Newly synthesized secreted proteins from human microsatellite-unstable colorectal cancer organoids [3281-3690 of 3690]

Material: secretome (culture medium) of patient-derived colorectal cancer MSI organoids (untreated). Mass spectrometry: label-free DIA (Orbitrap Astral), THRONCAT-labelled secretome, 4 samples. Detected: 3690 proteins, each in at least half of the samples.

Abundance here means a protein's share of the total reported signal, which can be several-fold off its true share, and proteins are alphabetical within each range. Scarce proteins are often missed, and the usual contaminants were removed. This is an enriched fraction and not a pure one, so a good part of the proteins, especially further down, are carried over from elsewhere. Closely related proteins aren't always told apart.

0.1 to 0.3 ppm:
symbol	description	known_location
ABHD10	Palmitoyl-protein thioesterase ABHD10, mitochondrial	mitochondrion
ABHD11	sn-1-specific diacylglycerol lipase ABHD11	mitochondrion
ACBD5	Acyl-CoA-binding domain-containing protein 5	peroxisome
ACOT2/ACOT1	Acyl-coenzyme A thioesterase 2, mitochondrial	mitochondrion
ACSS1	Acetyl-coenzyme A synthetase 2-like, mitochondrial	mitochondrion
ADA	Adenosine deaminase	cell membrane and cell junction
APPL2	DCC-interacting protein 13-beta	early endosome membrane and nucleus
ARID2	AT-rich interactive domain-containing protein 2	nucleus
ARMT1	Damage-control phosphatase ARMT1	
ASH2L	Set1/Ash2 histone methyltransferase complex subunit ASH2	nucleus
ATG16L1	Autophagy-related protein 16-1	cytoplasm and preautophagosomal structure membrane
ATXN7L3B	Ataxin-7-like protein 3B	cytoplasm
BIRC6	Dual E2 ubiquitin-conjugating enzyme/E3 ubiquitin-protein ligase BIRC6	Golgi and endosome
BLM	RecQ-like DNA helicase BLM	nucleus
BNIP1	Vesicle transport protein SEC20	endoplasmic reticulum and mitochondrion
BRCA1	Breast cancer type 1 susceptibility protein	nucleus and chromosome
BRCC3	Lys-63-specific deubiquitinase BRCC36	nucleus and cytoplasm
BUD31	Protein BUD31 homolog	nucleus
BYSL	Bystin	cytoplasm and nucleus
C1GALT1	Glycoprotein-N-acetylgalactosamine 3-beta-galactosyltransferase 1	membrane
C1orf50	Uncharacterized protein C1orf50	
CAPN5	Calpain-5	
CDC34	Ubiquitin-conjugating enzyme E2 R1	cytoplasm and nucleus
CEP43	Centrosomal protein 43	cytoplasm and cytoskeleton
CFAP20	Cilia- and flagella-associated protein 20	nucleus and cytoplasm
CGN	Cingulin	cell junction and tight junction
CHRAC1	Chromatin accessibility complex protein 1	nucleus
CISD2	CDGSH iron-sulfur domain-containing protein 2	endoplasmic reticulum and mitochondrion
CIZ1	Cip1-interacting zinc finger protein	nucleus
CKAP2	Cytoskeleton-associated protein 2	cytoplasm and cytoskeleton
CLASP1	CLIP-associating protein 1	cytoplasm and cytoskeleton
CLIP2	CAP-Gly domain-containing linker protein 2	cytoplasm and cytoskeleton
CNNM4	Metal transporter CNNM4	cell membrane
CNOT4	CCR4-NOT transcription complex subunit 4	cytoplasm and nucleus
COL4A1/COL4A5	Collagen alpha-1(IV) chain	secreted and extracellular space
CSNK2A2	Casein kinase II subunit alpha'	nucleus and cytoplasm
CTPS2	CTP synthase 2	
CTTNBP2NL	CTTNBP2 N-terminal-like protein	cell projection and lamellipodium
CUEDC2	CUE domain-containing protein 2	cytoplasm and nucleus
CUX1	Protein CASP	Golgi
DCAF1	DDB1- and CUL4-associated factor 1	cytoplasm and nucleus
DCUN1D1	DCN1-like protein 1	nucleus and cytoplasm
DIAPH2	Protein diaphanous homolog 2	cytoplasm and cytosol
DLGAP4	Disks large-associated protein 4	membrane
DLK2	Protein delta homolog 2	membrane
DNAAF10	Dynein axonemal assembly factor 10	dynein axonemal particle
DVL3	Segment polarity protein dishevelled homolog DVL-3	cytoplasm
ENOSF1	Mitochondrial enolase superfamily member 1	mitochondrion
FAM114A2	Protein FAM114A2	
FIBCD1	Fibrinogen C domain-containing protein 1	membrane
FNTB	Protein farnesyltransferase subunit beta	
GINS4	DNA replication complex GINS protein SLD5	nucleus and chromosome
GIPC2	PDZ domain-containing protein GIPC2	cytoplasm
GNE	Bifunctional UDP-N-acetylglucosamine 2-epimerase/N-acetylmannosamine kinase	cytoplasm and cytosol
GOLGB1	Golgin subfamily B member 1	Golgi
GSTM3	Glutathione S-transferase Mu 3	cytoplasm
GTPBP1	GTP-binding protein 1	cytoplasm
HDDC2	5'-deoxynucleotidase HDDC2	
HIKESHI	Protein Hikeshi	cytoplasm and cytosol
HK2	Hexokinase-2	mitochondrion and cytoplasm
IRF2BP1	Interferon regulatory factor 2-binding protein 1	nucleus
IRF3	Interferon regulatory factor 3	cytoplasm and nucleus
KAT7	Histone acetyltransferase KAT7	nucleus and chromosome
KCTD5	BTB/POZ domain-containing protein KCTD5	cytoplasm and cytosol
KIF1B	Kinesin-like protein KIF1B	cytoplasm and cytoskeleton
KLC2	Kinesin light chain 2	cytoplasm and cytoskeleton
KLK12	Kallikrein-12	secreted
LANCL2	LanC-like protein 2	nucleus and cytoplasm
LEMD3	Inner nuclear membrane protein Man1	nucleus
LRP10	Low-density lipoprotein receptor-related protein 10	membrane and coated pit
MAP2	Microtubule-associated protein 2	cytoplasm and cytoskeleton
ME2	NAD-dependent malic enzyme, mitochondrial	mitochondrion
MICALL2	MICAL-like protein 2	cell membrane and cell junction
MINDY3	Ubiquitin carboxyl-terminal hydrolase MINDY-3	nucleus
MNAT1	CDK-activating kinase assembly factor MAT1	nucleus
MOB2	MOB kinase activator 2	nucleus and cytoplasm
NACC1	Nucleus accumbens-associated protein 1	nucleus and cytoplasm
NCBP1	Nuclear cap-binding protein subunit 1	nucleus and cytoplasm
NDNF	Protein NDNF	secreted
NELFB	Negative elongation factor B	nucleus
NFU1	NFU1 iron-sulfur cluster scaffold homolog, mitochondrial	mitochondrion and cytoplasm
NPTXR	Neuronal pentraxin receptor	membrane
NR2C2AP	Nuclear receptor 2C2-associated protein	nucleus
NTN4	Netrin-4	secreted and extracellular space
NUDCD2	NudC domain-containing protein 2	chromosome and centromere
NUP133	Nuclear pore complex protein Nup133	nucleus and nuclear pore complex
NXF1	Nuclear RNA export factor 1	nucleus and nucleoplasm
P0DOX7	Immunoglobulin kappa light chain	secreted and cell membrane
PCM1	Pericentriolar material 1 protein	cytoplasm and cytoskeleton
PDCD4	Programmed cell death protein 4	nucleus and cytoplasm
PFKM	ATP-dependent 6-phosphofructokinase, muscle type	cytoplasm
PHF2/PHF8	Lysine-specific demethylase PHF2	nucleus and nucleolus
PHF3	PHD finger protein 3	
PKP2	Plakophilin-2	nucleus and cell junction
POLA2	DNA polymerase alpha subunit B	nucleus
POLDIP3	Polymerase delta-interacting protein 3	nucleus and cytoplasm
PPFIBP2	Liprin-beta-2	
PPWD1	Peptidylprolyl isomerase domain and WD repeat-containing protein 1	nucleus
PRKRA	Interferon-inducible double-stranded RNA-dependent protein kinase activator A	cytoplasm and perinuclear region
PRPF3	U4/U6 small nuclear ribonucleoprotein Prp3	nucleus
PRRG1	Transmembrane gamma-carboxyglutamic acid protein 1	membrane
PWP1	Periodic tryptophan protein 1 homolog	nucleus and nucleolus
RAB27B	Ras-related protein Rab-27B	membrane and late endosome
RAP1GAP	Rap1 GTPase-activating protein 1	Golgi
RBM26	RNA-binding protein 26	
RBM28	RNA-binding protein 28	nucleus and nucleolus
RELA	Transcription factor p65	nucleus and cytoplasm
RHOT2	Mitochondrial Rho GTPase 2	mitochondrion
RPP30	Ribonuclease P protein subunit p30	nucleus and nucleolus
RPRD2	Regulation of nuclear pre-mRNA domain-containing protein 2	
RTF2	Replication termination factor 2	chromosome
SCARB2	Lysosome membrane protein 2	lysosome
SCRN3	Secernin-3	
SEC11C	Signal peptidase complex catalytic subunit SEC11C	endoplasmic reticulum
SEC14L2	SEC14-like protein 2	cytoplasm and nucleus
SMARCC1	SWI/SNF complex subunit SMARCC1	nucleus and cytoplasm
SMN1	Survival motor neuron protein	nucleus and gem
SNU13	NHP2-like protein 1	nucleus and nucleolus
SNX9	Sorting nexin-9	cytoplasmic vesicle membrane and cell membrane
SRP68	Signal recognition particle subunit SRP68	cytoplasm and nucleus
STX10	Syntaxin-10	Golgi
STXBP5	Syntaxin-binding protein 5	cytoplasm and cell membrane
SUGP1	SURP and G-patch domain-containing protein 1	nucleus
SWAP70	Switch-associated protein 70	cytoplasm and cell membrane
TAF4	Transcription initiation factor TFIID subunit 4	nucleus
TASOR	Protein TASOR	nucleus and chromosome
TBCE	Tubulin-specific chaperone E	cytoplasm and cytoskeleton
TCAF2	TRPM8 channel-associated factor 2	cell membrane
TCEA3	Transcription elongation factor A protein 3	nucleus
TOR1AIP1	Torsin-1A-interacting protein 1	nucleus
TOR3A	Torsin-3A	cytoplasm and endoplasmic reticulum
TRAM1	Translocating chain-associated membrane protein 1	endoplasmic reticulum
TTN	Titin	cytoplasm and nucleus
UBE3A	Ubiquitin-protein ligase E3A	cytoplasm and nucleus
UBTF	Nucleolar transcription factor 1	nucleus and nucleolus
UPF3B	Regulator of nonsense transcripts 3B	nucleus and cytoplasm
UPP1	Uridine phosphorylase 1	
URM1	Ubiquitin-related modifier 1	cytoplasm
VSIG2	V-set and immunoglobulin domain-containing protein 2	membrane
WBP4	WW domain-binding protein 4	nucleus
WIPF2	WAS/WASL-interacting protein family member 2	cytoplasm and cytoskeleton
XRCC1	DNA repair protein XRCC1	nucleus and chromosome
YJU2	Splicing factor YJU2	nucleus
ZBTB8OS	Protein archease	
ZC3H18	Zinc finger CCCH domain-containing protein 18	nucleus

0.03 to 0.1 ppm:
gene_name	protein_name	known_location
AADAC	Arylacetamide deacetylase	endoplasmic reticulum and microsome membrane
ABLIM1	Actin-binding LIM protein 1	cytoplasm and cytoskeleton
ACADM	Medium-chain specific acyl-CoA dehydrogenase, mitochondrial	mitochondrion
ACAN	Aggrecan core protein	secreted and extracellular space
ACOX3	Peroxisomal acyl-coenzyme A oxidase 3	peroxisome
ACTMAP	Actin maturation protease	cytoplasm
ADM2	Protein ADM2	secreted
ALPP/ALPG	Alkaline phosphatase, placental type	cell membrane
AP1S1	AP-1 complex subunit sigma-1A	Golgi and cytoplasmic vesicle membrane
APBB2	Amyloid beta precursor protein binding family B member 2	endoplasmic reticulum and Golgi
ARHGAP32	Rho GTPase-activating protein 32	postsynaptic density and cell projection
ARID1A	AT-rich interactive domain-containing protein 1A	nucleus
ARIH2	E3 ubiquitin-protein ligase ARIH2	nucleus and cytoplasm
ARMCX3	Armadillo repeat-containing X-linked protein 3	mitochondrion and cytoplasm
ARNT	Aryl hydrocarbon receptor nuclear translocator	nucleus
ATF7IP	Activating transcription factor 7-interacting protein 1	nucleus
ATG13	Autophagy-related protein 13	cytoplasm and cytosol
BAG5	BAG family molecular chaperone regulator 5	
BAIAP2L2	BAR/IMD domain-containing adapter protein 2-like 2	cell membrane and cell junction
BCAS2	Pre-mRNA-splicing factor SPF27	nucleus and nucleolus
BOLA1	BolA-like protein 1	mitochondrion
BORCS5	BLOC-1-related complex subunit 5	lysosome
C2orf49	Ashwin	nucleus
C2orf69	Mitochondrial protein C2orf69	mitochondrion
CA8	Carbonic anhydrase-related protein	
CASP8AP2	CASP8-associated protein 2	cytoplasm and nucleus
CBL	E3 ubiquitin-protein ligase CBL	cytoplasm and cell membrane
CCDC50	Coiled-coil domain-containing protein 50	cytoplasm
CCDC93	Coiled-coil domain-containing protein 93	early endosome
CCNA2	Cyclin-A2	nucleus and cytoplasm
CDC27	Cell division cycle protein 27 homolog	nucleus and cytoplasm
CDK11A/CDK11B	Cyclin-dependent kinase 11A	cytoplasm and nucleus
CDK9	Cyclin-dependent kinase 9	nucleus and cytoplasm
CENPF	Centromere protein F	cytoplasm and perinuclear region
CEP170B	Centrosomal protein of 170 kDa protein B	cytoplasm and cytoskeleton
CEP97	Centrosomal protein of 97 kDa	cytoplasm and cytoskeleton
CHCHD3	MICOS complex subunit MIC19	mitochondrion and cytoplasm
CHMP4C	Charged multivesicular body protein 4c	cytoplasm and cytosol
CHPF	Chondroitin sulfate synthase 2	Golgi and cytoplasm
CLEC16A	Protein CLEC16A	endosome membrane and lysosome
CLSPN	Claspin	nucleus
CMAS	N-acylneuraminate cytidylyltransferase	nucleus
CRISPLD1	Cysteine-rich secretory protein LCCL domain-containing 1	secreted
CTR9	RNA polymerase-associated protein CTR9 homolog	nucleus
CWC27	Spliceosome-associated protein CWC27 homolog	nucleus
DHRS4	Dehydrogenase/reductase SDR family member 4	peroxisome and nucleus
DIS3L2	DIS3-like exonuclease 2	cytoplasm and p-body
DNAJB6	DnaJ homolog subfamily B member 6	cytoplasm and perinuclear region
DPYD	Dihydropyrimidine dehydrogenase [NADP(+)]	cytoplasm
EDC3	Enhancer of mRNA-decapping protein 3	cytoplasm and p-body
EIF2B2	Translation initiation factor eIF2B subunit beta	cytoplasm and cytosol
EIF2B5	Translation initiation factor eIF2B subunit epsilon	cytoplasm and cytosol
EIPR1	EARP and GARP complex-interacting protein 1	Golgi
ERI3	ERI1 exoribonuclease 3	
EXOSC1	Exosome complex component CSL4	nucleus and nucleolus
EXOSC10	Exosome complex component 10	cytoplasm and nucleus
EXOSC5	Exosome complex component RRP46	nucleus and nucleolus
FADD	FAS-associated death domain protein	cytoplasm
FAM169A	Soluble lamin-associated protein of 75 kDa	nucleus
FAM98B	Protein FAM98B	nucleus and cytoplasm
FHIT	Bis(5'-adenosyl)-triphosphatase	cytoplasm and mitochondrion
FKBP5	Peptidyl-prolyl cis-trans isomerase FKBP5	cytoplasm and nucleus
FKRP	Ribitol 5-phosphate transferase FKRP	Golgi and secreted
FN3KRP	Ketosamine-3-kinase	
GBA2	Non-lysosomal glucosylceramidase	endoplasmic reticulum and Golgi
GLMN	Glomulin	
GMPR	GMP reductase 1	
GNA13	Guanine nucleotide-binding protein subunit alpha-13	cell membrane and melanosome
GNL1	Guanine nucleotide-binding protein-like 1	
GOLGA5	Golgin subfamily A member 5	Golgi
GPX1	Glutathione peroxidase 1	cytoplasm and mitochondrion
GRHL2	Grainyhead-like protein 2 homolog	nucleus and membrane
HECTD1	E3 ubiquitin-protein ligase HECTD1	
HFE	Hereditary hemochromatosis protein	cell membrane
HIBADH	3-hydroxyisobutyrate dehydrogenase, mitochondrial	mitochondrion
HMCES	Abasic site processing protein HMCES	chromosome
HTATSF1	17S U2 SnRNP complex component HTATSF1	nucleus and chromosome
ILVBL	2-hydroxyacyl-CoA lyase 2	endoplasmic reticulum
IMPACT	Protein IMPACT	cytoplasm
INTS14	Integrator complex subunit 14	nucleus
IREB2	Iron-responsive element-binding protein 2	cytoplasm
KANK2	KN motif and ankyrin repeat domain-containing protein 2	cytoplasm and mitochondrion
KPNA6	Importin subunit alpha-7	
LEO1	RNA polymerase-associated protein LEO1	nucleus
LNPK	Endoplasmic reticulum junction formation protein lunapark	endoplasmic reticulum
LRIG2	Leucine-rich repeats and immunoglobulin-like domains protein 2	cell membrane and cytoplasm
LRRC40	Leucine-rich repeat-containing protein 40	
LYSMD2	LysM and putative peptidoglycan-binding domain-containing protein 2	
MAP2K3	Dual specificity mitogen-activated protein kinase kinase 3	
MAP3K20	Mitogen-activated protein kinase kinase kinase 20	cytoplasm and nucleus
MAPK9	Mitogen-activated protein kinase 9	cytoplasm and nucleus
MARCHF3	E3 ubiquitin-protein ligase MARCHF3	cytoplasmic vesicle membrane and early endosome membrane
MINK1	Misshapen-like kinase 1	cytoplasm and postsynaptic density
MPG	DNA-3-methyladenine glycosylase	cytoplasm and mitochondrion
MPRIP	Myosin phosphatase Rho-interacting protein	cytoplasm and cytoskeleton
MPZL2	Myelin protein zero-like protein 2	membrane
MSI2	RNA-binding protein Musashi homolog 2	cytoplasm
NAGPA	N-acetylglucosamine-1-phosphodiester alpha-N-acetylglucosaminidase	Golgi
NEB	Nebulin	cytoplasm and myofibril
NELFCD	Negative elongation factor C/D	nucleus
NIFK	MKI67 FHA domain-interacting nucleolar phosphoprotein	nucleus and nucleolus
NOL3	Nucleolar protein 3	nucleus and nucleolus
NOL4L	Nucleolar protein 4-like	
NOL8	Nucleolar protein 8	nucleus and nucleolus
NOTCH3	Neurogenic locus notch homolog protein 3	cell membrane and nucleus
NPEPL1	Probable aminopeptidase NPEPL1	
NRSN2	Neurensin-2	membrane
NSUN5	28S rRNA (cytosine-C(5))-methyltransferase	nucleus and nucleolus
NT5C	5'(3')-deoxyribonucleotidase, cytosolic type	cytoplasm
NUDT3	Diphosphoinositol polyphosphate phosphohydrolase 1	cytoplasm and nucleus
OCRL	Inositol polyphosphate 5-phosphatase OCRL	cytoplasmic vesicle and phagosome membrane
OGFOD1	Prolyl 3-hydroxylase OGFOD1	cytoplasm and nucleus
OGT	UDP-N-acetylglucosamine--peptide N-acetylglucosaminyltransferase 110 kDa subunit	nucleus and cytoplasm
OPTN	Optineurin	cytoplasm and perinuclear region
OTUB2	Ubiquitin thioesterase OTUB2	
PCDHB15	Protocadherin beta-15	cell membrane
PCK2	Phosphoenolpyruvate carboxykinase [GTP], mitochondrial	mitochondrion
PDCL	Phosducin-like protein	cell projection and cilium
PHYH	Phytanoyl-CoA dioxygenase, peroxisomal	peroxisome
PLXNB1	Plexin-B1	cell membrane and secreted
PNPT1	Polyribonucleotide nucleotidyltransferase 1, mitochondrial	cytoplasm and mitochondrion
POLD2	DNA polymerase delta subunit 2	nucleus
POLD3	DNA polymerase delta subunit 3	cytoplasm and nucleus
POLDIP2	Polymerase delta-interacting protein 2	mitochondrion and nucleus
POLR1G	DNA-directed RNA polymerase I subunit RPA34	nucleus and nucleolus
PPIL2	RING-type E3 ubiquitin-protein ligase PPIL2	nucleus
PPP4R3B	Serine/threonine-protein phosphatase 4 regulatory subunit 3B	cytoplasm and cytoskeleton
PRKAG1	5'-AMP-activated protein kinase subunit gamma-1	
PRKCD	Protein kinase C delta type	cytoplasm and perinuclear region
PRPSAP1	Phosphoribosyl pyrophosphate synthase-associated protein 1	
PRPSAP2	Phosphoribosyl pyrophosphate synthase-associated protein 2	
PRRC2B	Protein PRRC2B	
PSME4	Proteasome activator complex subunit 4	cytoplasm and cytosol
PTPN2	Tyrosine-protein phosphatase non-receptor type 2	endoplasmic reticulum and nucleus
PTPRE	Receptor-type tyrosine-protein phosphatase epsilon	cell membrane and cytoplasm
PYCR1	Pyrroline-5-carboxylate reductase 1, mitochondrial	mitochondrion
RAB11FIP1	Rab11 family-interacting protein 1	recycling endosome and cytoplasmic vesicle
RABEP2	Rab GTPase-binding effector protein 2	cytoplasm and early endosome
RALA	Ras-related protein Ral-A	cell membrane and cleavage furrow
RBBP6	E3 ubiquitin-protein ligase RBBP6	nucleus and nucleolus
RBM33	RNA-binding protein 33	nucleus and cytoplasm
REPS1	RalBP1-associated Eps domain-containing protein 1	membrane and clathrin-coated pit
RFX1	MHC class II regulatory factor RFX1	nucleus
RIPK2	Receptor-interacting serine/threonine-protein kinase 2	cytoplasm and cell membrane
RND3	Rho-related GTP-binding protein RhoE	Golgi
SARAF	Store-operated calcium entry-associated regulatory factor	endoplasmic reticulum
SCRN2	Secernin-2	
SEMA4A	Semaphorin-4A	cell membrane
SIRT2	NAD-dependent protein deacetylase sirtuin-2	nucleus and cytoplasm
SLC16A1	Monocarboxylate transporter 1	cell membrane and basolateral cell membrane
SLC25A24	Mitochondrial adenyl nucleotide antiporter SLC25A24	mitochondrion
SLC4A2	Anion exchange protein 2	apical cell membrane and basolateral cell membrane
SMPD3	Sphingomyelin phosphodiesterase 3	Golgi and cell membrane
SNTB1	Beta-1-syntrophin	cell membrane and sarcolemma
SNW1	SNW domain-containing protein 1	nucleus
SPDL1	Protein Spindly	cytoplasm and cytoskeleton
SPEN	Msx2-interacting protein	nucleus
SPTY2D1	Protein SPT2 homolog	nucleus and nucleolus
SREK1	Splicing regulatory glutamine/lysine-rich protein 1	nucleus
SRP72	Signal recognition particle subunit SRP72	cytoplasm and endoplasmic reticulum
SRPRA	Signal recognition particle receptor subunit alpha	endoplasmic reticulum
SRPRB	Signal recognition particle receptor subunit beta	endoplasmic reticulum
SSU72	RNA polymerase II subunit A C-terminal domain phosphatase SSU72	nucleus and cytoplasm
SYNE2	Nesprin-2	nucleus and sarcoplasmic reticulum membrane
SZRD1	SUZ RNA-binding domain-containing	
TBC1D22A	TBC1 domain family member 22A	
TFAP4	Transcription factor AP-4	nucleus
TOP2B	DNA topoisomerase 2-beta	nucleus and nucleolus
TRIP12	E3 ubiquitin-protein ligase TRIP12	nucleus and nucleoplasm
TRNT1	CCA tRNA nucleotidyltransferase 1, mitochondrial	mitochondrion and cytoplasm
TSPYL1	Testis-specific Y-encoded-like protein 1	nucleus and nucleolus
TTC39B	Tetratricopeptide repeat protein 39B	
TUBB6	Tubulin beta-6 chain	cytoplasm and cytoskeleton
TUBG1/TUBG2	Tubulin gamma-1 chain	cytoplasm and cytoskeleton
TXNIP	Thioredoxin-interacting protein	cytoplasm and nucleus
TXNRD2	Thioredoxin reductase 2, mitochondrial	mitochondrion
UEVLD	Ubiquitin-conjugating enzyme E2 variant 3	
UNC119B	Protein unc-119 homolog B	cell projection and cilium
USP11	Ubiquitin carboxyl-terminal hydrolase 11	nucleus and cytoplasm
UTP14A	U3 small nucleolar RNA-associated protein 14 homolog A	nucleus and nucleolus
UTP25	U3 small nucleolar RNA-associated protein 25 homolog	nucleus and nucleolus
VAC14	Protein VAC14 homolog	endosome membrane and microsome membrane
VCPIP1	Deubiquitinating protein VCPIP1	nucleus and cytoplasm
VGLL4	Transcription cofactor vestigial-like protein 4	nucleus
WAPL	Wings apart-like protein homolog	nucleus and chromosome
WDCP	WD repeat and coiled-coil-containing protein	
WDR26	WD repeat-containing protein 26	cytoplasm and nucleus
WDR6	tRNA (34-2'-O)-methyltransferase regulator WDR6	cytoplasm
WDR73	Integrator complex assembly factor WDR73	cytoplasm and cytoskeleton
XPO7	Exportin-7	cytoplasm and nucleus
ZC3H7B	Zinc finger CCCH domain-containing protein 7B	nucleus
ZCCHC9	Zinc finger CCHC domain-containing protein 9	nucleus and nucleolus
ZNF598	E3 ubiquitin-protein ligase ZNF598	cytoplasm and cytosol
ZNHIT6	Box C/D snoRNA protein 1	

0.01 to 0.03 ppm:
gene_name	protein_name	known_location
ABCF1	ATP-binding cassette sub-family F member 1	cytoplasm and nucleus
ACYP2	Acylphosphatase-2	
AKAP1	A-kinase anchor protein 1, mitochondrial	mitochondrion
ALDH1B1	Aldehyde dehydrogenase X, mitochondrial	mitochondrion
ALKBH5	RNA demethylase ALKBH5	nucleus
ANKHD1	Ankyrin repeat and KH domain-containing protein 1	cytoplasm
ASXL2	Putative Polycomb group protein ASXL2	nucleus
ATF2	Cyclic AMP-dependent transcription factor ATF-2	nucleus and cytoplasm
BRD4	Bromodomain-containing protein 4	nucleus and chromosome
C1orf122	Uncharacterized protein C1orf122	
CAMK2G	Calcium/calmodulin-dependent protein kinase type II subunit gamma	sarcoplasmic reticulum membrane
CNOT2	CCR4-NOT transcription complex subunit 2	cytoplasm and nucleus
DCAF8	DDB1- and CUL4-associated factor 8	nucleus and cytoplasm
EEF1E1	Eukaryotic translation elongation factor 1 epsilon-1	cytoplasm and cytosol
ELF1	ETS-related transcription factor Elf-1	nucleus
EPN1	Epsin-1	cytoplasm and cell membrane
ESRP2	Epithelial splicing regulatory protein 2	nucleus
GNA15	Guanine nucleotide-binding protein subunit alpha-15	
GTPBP4	GTP-binding protein 4	nucleus and nucleolus
HELZ2	3'-5' exoribonuclease HELZ2	cytoplasm
HOMER1	Homer protein homolog 1	cytoplasm and postsynaptic density
IRS2	Insulin receptor substrate 2	cytoplasm and cytosol
LATS1	Serine/threonine-protein kinase LATS1	cytoplasm and cytoskeleton
LRRFIP2	Leucine-rich repeat flightless-interacting protein 2	
MARK3	MAP/microtubule affinity-regulating kinase 3	cell membrane and cell projection
MEF2D	Myocyte-specific enhancer factor 2D	nucleus
MEPCE	7SK snRNA methylphosphate capping enzyme	nucleus
METTL21A	Protein N-lysine methyltransferase METTL21A	cytoplasm
MRPS23	Small ribosomal subunit protein mS23	mitochondrion
MVK	Mevalonate kinase	cytoplasm and peroxisome
NCOR1	Nuclear receptor corepressor 1	nucleus
NEMF	Ribosome quality control complex subunit NEMF	cytoplasm and cytosol
PCDHB9	Protocadherin beta-9	cell membrane
PINX1	PIN2/TERF1-interacting telomerase inhibitor 1	nucleus and nucleolus
POLR3C	DNA-directed RNA polymerase III subunit RPC3	nucleus
PPP6R1	Serine/threonine-protein phosphatase 6 regulatory subunit 1	cytoplasm
PRPF31	U4/U6 small nuclear ribonucleoprotein Prp31	nucleus and cajal body
QTRT2	Queuine tRNA-ribosyltransferase accessory subunit 2	cytoplasm and mitochondrion
RBCK1	RanBP-type and C3HC4-type zinc finger-containing protein 1	
RNF214	RING finger protein 214	
ROR2	Tyrosine-protein kinase transmembrane receptor ROR2	cell membrane
SDE2	Splicing regulator SDE2	nucleus and cytoplasm
SMAD2	Mothers against decapentaplegic homolog 2	cytoplasm and nucleus
SOWAHC	Ankyrin repeat domain-containing protein SOWAHC	
SPAST	Spastin	membrane and endoplasmic reticulum
STUB1	E3 ubiquitin-protein ligase CHIP	cytoplasm and nucleus
TBC1D4	TBC1 domain family member 4	cytoplasm
TDRD3	Tudor domain-containing protein 3	cytoplasm and nucleus
TFDP1	Transcription factor Dp-1	nucleus and cytoplasm
TIMM50	Mitochondrial import inner membrane translocase subunit TIM50	mitochondrion and nucleus
TNRC6B	Trinucleotide repeat-containing gene 6B protein	cytoplasm and p-body
WDR33	pre-mRNA 3' end processing protein WDR33	nucleus
ZDHHC5	Palmitoyltransferase ZDHHC5	cell membrane and synapse

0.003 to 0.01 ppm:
symbol	description	known_location
AEBP2	Zinc finger protein AEBP2	nucleus
CCDC186	Coiled-coil domain-containing protein 186	
COA6	Cytochrome c oxidase assembly factor 6 homolog	mitochondrion
FEZ2	Fasciculation and elongation protein zeta-2	
IFT27	Intraflagellar transport protein 27 homolog	cell projection and cilium
KLHL38	Kelch-like protein 38	
MEAK7	MTOR-associated protein MEAK7	membrane and cytoplasm
MRTFB	Myocardin-related transcription factor B	nucleus
NFATC2IP	NFATC2-interacting protein	nucleus and cytoplasm
NHEJ1	Non-homologous end-joining factor 1	nucleus and chromosome
NUP35	Nucleoporin NUP35	nucleus and nuclear pore complex
RAD51AP1	RAD51-associated protein 1	chromosome and nucleus
RNF113A	E3 ubiquitin-protein ligase RNF113A	nucleus
STAU2	Double-stranded RNA-binding protein Staufen homolog 2	cytoplasm and nucleus
TMED8	Protein TMED8	
TMEM209	Transmembrane protein 209	membrane and nucleus
USP2	Ubiquitin carboxyl-terminal hydrolase 2	cytoplasm and perinuclear region

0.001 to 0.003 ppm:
symbol	protein_name	known_location
RPRD1A	Regulation of nuclear pre-mRNA domain-containing protein 1A	nucleus